## TG 20:5_34:4

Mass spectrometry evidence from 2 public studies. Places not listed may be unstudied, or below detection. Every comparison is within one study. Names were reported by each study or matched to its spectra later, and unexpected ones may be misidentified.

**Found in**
  liver (Mus musculus): 1 study
  liver tumor (Mus musculus): 1 study

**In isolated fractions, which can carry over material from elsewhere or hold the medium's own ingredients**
  SH-SY5Y cells, endolysosomes (Homo sapiens): 1 study